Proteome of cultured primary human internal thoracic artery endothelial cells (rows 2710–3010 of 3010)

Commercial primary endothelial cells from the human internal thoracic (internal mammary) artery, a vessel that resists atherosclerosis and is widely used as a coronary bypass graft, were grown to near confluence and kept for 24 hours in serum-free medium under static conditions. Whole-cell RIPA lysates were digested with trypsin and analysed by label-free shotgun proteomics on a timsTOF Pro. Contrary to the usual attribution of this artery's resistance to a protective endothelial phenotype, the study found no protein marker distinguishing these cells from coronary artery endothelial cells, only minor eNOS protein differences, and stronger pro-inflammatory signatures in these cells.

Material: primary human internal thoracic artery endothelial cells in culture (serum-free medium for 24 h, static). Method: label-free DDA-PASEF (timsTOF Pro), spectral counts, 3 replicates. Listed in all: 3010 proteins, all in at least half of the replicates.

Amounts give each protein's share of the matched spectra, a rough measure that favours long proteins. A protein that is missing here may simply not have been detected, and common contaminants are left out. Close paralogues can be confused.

| symbol | amount (ppm) | found in |
| --- | --- | --- |
| PTPRM | 42 | 3/3 |
| TRIP4 | 42 | 3/3 |
| CAMK1 | 41 | 3/3 |
| NELFE | 41 | 3/3 |
| PRPF3 | 41 | 3/3 |
| CLNS1A | 41 | 3/3 |
| PPIG | 41 | 3/3 |
| SMARCE1 | 41 | 3/3 |
| ZNF638 | 41 | 3/3 |
| MKRN2 | 41 | 3/3 |
| GPR107 | 41 | 3/3 |
| SEH1L | 41 | 3/3 |
| DYNLT3 | 41 | 2/3 |
| TOM1L2 | 41 | 3/3 |
| CASP10 | 41 | 3/3 |
| ALDH4A1 | 41 | 3/3 |
| PWP2 | 41 | 3/3 |
| HMBS | 41 | 3/3 |
| ENOSF1 | 41 | 3/3 |
| C11orf98 | 41 | 3/3 |
| SON | 41 | 3/3 |
| NHP2 | 41 | 3/3 |
| CAMLG | 41 | 3/3 |
| DCP1A | 41 | 3/3 |
| MRPL28 | 41 | 3/3 |
| WDR11 | 41 | 3/3 |
| SPATS2 | 41 | 3/3 |
| LAMTOR4 | 41 | 3/3 |
| AAAS | 41 | 3/3 |
| LCMT1 | 41 | 3/3 |
| MOCS2 | 41 | 3/3 |
| WAPL | 41 | 3/3 |
| MTOR | 41 | 3/3 |
| JAGN1 | 41 | 3/3 |
| COPS7B | 41 | 3/3 |
| TRMT10C | 41 | 3/3 |
| NAGPA | 41 | 3/3 |
| CRYZL1 | 41 | 3/3 |
| SH3BP4 | 41 | 3/3 |
| LRRC57 | 41 | 3/3 |
| GSDMD | 41 | 3/3 |
| RAB5A | 41 | 3/3 |
| SH3KBP1 | 41 | 3/3 |
| APPL1 | 41 | 3/3 |
| RARS2 | 41 | 3/3 |
| PPP4C | 41 | 3/3 |
| RABGAP1 | 41 | 3/3 |
| SUPT5H | 41 | 3/3 |
| STAT5A | 41 | 3/3 |
| ANKFY1 | 41 | 3/3 |
| FMC1 | 41 | 3/3 |
| ATG4B | 41 | 3/3 |
| GOLGA5 | 41 | 3/3 |
| PLXNA2 | 41 | 3/3 |
| ASCC3 | 41 | 3/3 |
| GSTT2 | 41 | 3/3 |
| SCAF4 | 41 | 3/3 |
| COASY | 40 | 2/3 |
| MTREX | 40 | 2/3 |
| ZNF512 | 40 | 2/3 |
| GAMT | 40 | 2/3 |
| PUS1 | 40 | 2/3 |
| RRP12 | 40 | 2/3 |
| PELO | 40 | 2/3 |
| PTCD3 | 40 | 2/3 |
| SDHC | 40 | 2/3 |
| HEATR1 | 40 | 2/3 |
| RMDN3 | 40 | 2/3 |
| LARS2 | 40 | 2/3 |
| DHRS7 | 40 | 2/3 |
| GOLGA4 | 40 | 2/3 |
| MYO9B | 40 | 2/3 |
| PPOX | 40 | 2/3 |
| DIP2B | 40 | 2/3 |
| OGA | 40 | 2/3 |
| DIDO1 | 40 | 2/3 |
| FOCAD | 40 | 2/3 |
| MT-ND4 | 40 | 2/3 |
| IPO11 | 40 | 2/3 |
| FRYL | 40 | 2/3 |
| MOV10 | 40 | 2/3 |
| ROCK1 | 40 | 2/3 |
| ITPR2 | 40 | 2/3 |
| GJA1 | 40 | 2/3 |
| CTBP2 | 40 | 2/3 |
| ABHD12 | 40 | 2/3 |
| PDXDC1 | 40 | 2/3 |
| HIP1 | 40 | 2/3 |
| THOC2 | 40 | 2/3 |
| KIRREL1 | 34 | 2/3 |
| MRE11 | 34 | 2/3 |
| WDR55 | 34 | 2/3 |
| CD2BP2 | 34 | 2/3 |
| MRPS18B | 34 | 2/3 |
| WDR77 | 34 | 2/3 |
| COX6C | 34 | 2/3 |
| ASRGL1 | 34 | 2/3 |
| RAB32 | 34 | 2/3 |
| EIPR1 | 34 | 2/3 |
| TNFRSF10B | 34 | 2/3 |
| SIRPA | 34 | 2/3 |
| GATAD2B | 34 | 2/3 |
| PYM1 | 34 | 2/3 |
| THBD | 33 | 3/3 |
| WASH6P | 33 | 3/3 |
| ISCU | 33 | 3/3 |
| PDGFB | 33 | 3/3 |
| DPM3 | 33 | 3/3 |
| FTSJ1 | 33 | 3/3 |
| LXN | 33 | 3/3 |
| NOL6 | 33 | 3/3 |
| BIN3 | 33 | 3/3 |
| OS9 | 33 | 3/3 |
| CST3 | 33 | 3/3 |
| FDX2 | 33 | 3/3 |
| CTSS | 33 | 3/3 |
| SNAPIN | 33 | 3/3 |
| MRPL2 | 33 | 3/3 |
| TCEAL4 | 33 | 3/3 |
| MIA2 | 33 | 3/3 |
| ZNF207 | 33 | 2/3 |
| SIL1 | 33 | 2/3 |
| CSRP2 | 33 | 2/3 |
| WASL | 33 | 2/3 |
| GLA | 33 | 2/3 |
| MRPL45 | 33 | 2/3 |
| GLT8D1 | 33 | 2/3 |
| LIMCH1 | 33 | 3/3 |
| RABGGTB | 33 | 3/3 |
| UBE2R2 | 33 | 3/3 |
| SCO2 | 33 | 3/3 |
| MRPL55 | 33 | 3/3 |
| KYAT3 | 33 | 3/3 |
| LIN7C | 33 | 3/3 |
| PCBD1 | 33 | 3/3 |
| AMPD2 | 33 | 3/3 |
| MRPL19 | 33 | 3/3 |
| CCNY | 33 | 3/3 |
| RBM22 | 33 | 3/3 |
| AFAP1 | 33 | 3/3 |
| DNAJA3 | 33 | 3/3 |
| MRPL38 | 33 | 3/3 |
| ATG3 | 33 | 3/3 |
| ASH2L | 33 | 3/3 |
| ACSF2 | 33 | 3/3 |
| SYTL4 | 33 | 3/3 |
| SMARCA2 | 33 | 3/3 |
| NUP188 | 33 | 3/3 |
| MAP2K3 | 33 | 3/3 |
| STAM | 33 | 3/3 |
| ACOX3 | 33 | 3/3 |
| UBE4B | 33 | 3/3 |
| RPL7L1 | 33 | 3/3 |
| CTCF | 33 | 3/3 |
| GBP2 | 33 | 3/3 |
| MTMR12 | 33 | 3/3 |
| MICAL2 | 33 | 3/3 |
| COG1 | 33 | 3/3 |
| ACOT2 | 33 | 3/3 |
| RRP8 | 33 | 3/3 |
| POLR2A | 33 | 3/3 |
| TRAM1 | 33 | 3/3 |
| ELAC2 | 33 | 3/3 |
| MCC | 33 | 3/3 |
| EFNB1 | 33 | 3/3 |
| MRPL48 | 33 | 3/3 |
| PKN2 | 33 | 3/3 |
| TBC1D5 | 33 | 3/3 |
| SULT1B1 | 32 | 2/3 |
| WDR26 | 32 | 2/3 |
| ECHDC1 | 32 | 2/3 |
| HECTD3 | 32 | 2/3 |
| ALG5 | 32 | 2/3 |
| STXBP1 | 32 | 2/3 |
| ENTPD1 | 32 | 2/3 |
| VPS28 | 32 | 2/3 |
| AAGAB | 32 | 2/3 |
| NBEAL2 | 32 | 2/3 |
| FLRT2 | 32 | 2/3 |
| CARS2 | 32 | 2/3 |
| STAU2 | 32 | 2/3 |
| CLDN5 | 32 | 2/3 |
| PURB | 32 | 2/3 |
| AP1S1 | 32 | 2/3 |
| RER1 | 32 | 2/3 |
| ARAP3 | 32 | 2/3 |
| NAT10 | 32 | 2/3 |
| LYAR | 32 | 2/3 |
| ARFGEF1 | 32 | 2/3 |
| GALK2 | 32 | 2/3 |
| CEBPZ | 32 | 2/3 |
| NUDT19 | 32 | 2/3 |
| ATP8B1 | 32 | 2/3 |
| ANKRD28 | 32 | 2/3 |
| POLR1B | 32 | 2/3 |
| LMAN2L | 32 | 2/3 |
| USP4 | 32 | 2/3 |
| ADISSP | 32 | 2/3 |
| LANCL2 | 32 | 2/3 |
| EML4 | 32 | 2/3 |
| ARMC8 | 32 | 2/3 |
| MRPS5 | 32 | 2/3 |
| MPV17 | 32 | 2/3 |
| MCM2 | 32 | 2/3 |
| MTMR2 | 32 | 2/3 |
| MICU2 | 32 | 2/3 |
| NUB1 | 32 | 2/3 |
| TEX10 | 32 | 2/3 |
| DCTN3 | 32 | 2/3 |
| PPCS | 32 | 2/3 |
| GPHN | 25 | 2/3 |
| PDE6D | 25 | 2/3 |
| GRIPAP1 | 25 | 2/3 |
| CDC26 | 25 | 2/3 |
| TATDN1 | 25 | 2/3 |
| PLEKHO2 | 25 | 2/3 |
| RRM2B | 25 | 2/3 |
| SUMO3 | 25 | 2/3 |
| CTNNA2 | 25 | 2/3 |
| PXDC1 | 25 | 2/3 |
| STX8 | 25 | 2/3 |
| DDI2 | 25 | 2/3 |
| ABCC1 | 25 | 2/3 |
| MAN2B2 | 25 | 2/3 |
| EXOC4 | 25 | 2/3 |
| DHODH | 25 | 2/3 |
| PPIL4 | 25 | 2/3 |
| POTEKP | 25 | 2/3 |
| PPP4R1 | 25 | 2/3 |
| ZC3H18 | 25 | 2/3 |
| NUP50 | 25 | 2/3 |
| THOC1 | 25 | 2/3 |
| CLPX | 25 | 2/3 |
| MECR | 25 | 2/3 |
| CHAMP1 | 25 | 2/3 |
| PUDP | 25 | 2/3 |
| COL5A1 | 25 | 2/3 |
| COA3 | 25 | 3/3 |
| BPGM | 25 | 3/3 |
| SYNE2 | 25 | 3/3 |
| CFAP20 | 25 | 3/3 |
| TMEM168 | 25 | 3/3 |
| MRRF | 25 | 3/3 |
| BPNT2 | 25 | 3/3 |
| PPP1R21 | 25 | 3/3 |
| PRRC2A | 25 | 3/3 |
| HSPA14 | 25 | 3/3 |
| DCTN6 | 25 | 3/3 |
| RBM17 | 25 | 3/3 |
| DHX36 | 25 | 3/3 |
| UBE2Q1 | 25 | 3/3 |
| CUTC | 25 | 3/3 |
| PHF6 | 25 | 3/3 |
| TRIO | 25 | 3/3 |
| PLSCR1 | 25 | 3/3 |
| ALG2 | 25 | 3/3 |
| NFIC | 24 | 2/3 |
| NAPG | 24 | 2/3 |
| KIFBP | 24 | 2/3 |
| FEN1 | 24 | 2/3 |
| CNOT9 | 24 | 2/3 |
| RPF2 | 24 | 2/3 |
| DHX29 | 24 | 2/3 |
| SNX5 | 24 | 2/3 |
| MVB12A | 24 | 2/3 |
| STAM2 | 24 | 2/3 |
| PMVK | 24 | 2/3 |
| PIK3C2A | 24 | 2/3 |
| ITPRID2 | 24 | 2/3 |
| TBL3 | 24 | 2/3 |
| SLC12A6 | 24 | 2/3 |
| MPP1 | 24 | 2/3 |
| KLHL4 | 24 | 2/3 |
| CCDC22 | 24 | 2/3 |
| ANKRD13A | 24 | 2/3 |
| SPRYD7 | 24 | 2/3 |
| MRPL58 | 24 | 2/3 |
| RBM34 | 24 | 2/3 |
| PDE12 | 24 | 2/3 |
| TRIP13 | 24 | 2/3 |
| TACC1 | 24 | 2/3 |
| DGKA | 24 | 2/3 |
| VPS4A | 24 | 2/3 |
| STK10 | 24 | 2/3 |
| RAB3GAP1 | 24 | 2/3 |
| USP22 | 24 | 2/3 |
| EXOC3 | 24 | 2/3 |
| INPP5D | 24 | 2/3 |
| ITPRIP | 24 | 2/3 |
| SMARCC1 | 24 | 2/3 |
| RIMOC1 | 24 | 2/3 |
| NUP107 | 24 | 2/3 |
| PRPSAP2 | 24 | 2/3 |
| ZFAND1 | 24 | 2/3 |
| ANAPC7 | 24 | 2/3 |
| OSBPL3 | 24 | 2/3 |
| RHEB | 24 | 2/3 |
| PDS5A | 24 | 2/3 |
| WDR36 | 24 | 2/3 |
| LACTB2 | 24 | 2/3 |
| DOP1B | 24 | 2/3 |